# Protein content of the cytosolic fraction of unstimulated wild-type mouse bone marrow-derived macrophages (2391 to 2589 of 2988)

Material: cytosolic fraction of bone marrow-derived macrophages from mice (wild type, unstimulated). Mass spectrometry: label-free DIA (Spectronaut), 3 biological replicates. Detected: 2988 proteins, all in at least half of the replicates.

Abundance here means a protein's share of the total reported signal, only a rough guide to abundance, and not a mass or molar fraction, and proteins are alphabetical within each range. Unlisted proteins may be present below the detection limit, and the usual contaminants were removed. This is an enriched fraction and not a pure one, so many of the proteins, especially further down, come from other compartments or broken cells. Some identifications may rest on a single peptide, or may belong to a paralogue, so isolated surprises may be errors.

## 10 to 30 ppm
  Aldh3b1
  Fcgr1
  Ggh
  Ranbp9
  Znf207

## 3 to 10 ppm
  Aasdhppt
  Abcf3
  Acaa2
  Accs
  Adprm
  Akt3
  Alox5
  Anapc1
  Anapc13
  Anapc4
  Ap2a1
  Apbb2
  Arfgef1
  Arhgef6
  Armc8
  Arpc1a
  Atg16l1
  Brat1
  Bsdc1
  Bzw2
  C1qa
  C1qc
  Capn1
  Ccdc124
  Ccdc91
  Cd2ap
  Cd300a
  Cdc26
  Cdc42ep4
  Cdc42se2
  Cdkn2aipnl
  Celsr3
  Cfap20
  Clasp2
  Clint1
  Cmbl
  Cnrip1
  Commd4
  Csf1r
  Cstf2
  Ctbs
  Ctnna1
  Ctnnbl1
  Cyld
  Dbr1
  Dctn1
  Dctn6
  Ddx1
  Dennd4b
  Dffa
  Dgkz
  Dnase2
  Dock2
  Dph6
  Dus3l
  Dym
  Eci1
  Efl1
  Egln1
  Eif4g3
  Eif5b
  Eml3
  Epb41l1
  Ethe1
  Exosc5
  Exosc8
  FAM120A
  Fam50a
  Fez2
  Fgd2
  FRRS1
  Fry
  Fsd1l
  Fxn
  G3bp2
  Gcc1
  Gid4
  Glmp
  Glud1
  Grn
  Gstcd
  Heatr5a
  Hexim1
  Hibadh
  Hif1an
  Hnrnpdl
  Ifi35
  Irf2bp2
  Irgq
  Itgal
  Kdm3b
  Kif13a
  Kifbp
  Kyat3
  Larp1
  Lgals3bp
  Lgals9
  Lonp1
  Lsm5
  Maf1
  Maged1
  Manba
  Map3k5
  Mapre2
  Mark2
  Mcrip1
  Mecr
  Mef2a/Mef2d/Mef2c
  Milr1
  Mlf2
  Mpeg1
  Mthfr
  Mtmr14
  Mtrr
  Mtss1
  Naa11
  Naa40
  Ncapd2
  Nckipsd
  Ndor1
  Nhlrc3
  Nsmaf
  Nudt16
  Nup50
  Oard1
  Pagr1a
  Parg
  Pcmtd1
  Pitrm1
  Plcb3
  Plec
  Pofut2
  Ppa2
  Ppfibp1
  Ppp1r12c
  Prorsd1
  Rab11fip1
  Rad51
  Ralb
  Rasa3
  Raver1
  Rfc4
  Rnf123
  Rnf168
  Rnf181
  Rnf213
  Rock2
  Rp2
  Rpap1
  Rpl35a
  Rpl9
  Rpp30
  Rprd1b
  Ruvbl2
  S100a9
  Sap30bp
  Sbds
  Scfd1
  Senp8
  Sike1
  Smpdl3b
  Snx15
  Srr
  Srrt
  Stk17b
  Stx12
  Stx17
  Swi5
  Tardbp
  Tbc1d25
  Tbc1d8b
  Tbc1d9b
  Tbl1xr1/Tbl1x
  Tecpr1
  Thoc3
  Tnf
  Tnfrsf1b
  Tor1aip1
  Tpp1
  Trap1
  Trappc4
  Tsc22d4
  Tspan14
  Ttc5
  Unc45a
  Uros
  Usp19
  Vac14
  Vcpip1
  Vps37b
  Vps37c
  Zbp1
  Zc3h18
  Zcchc8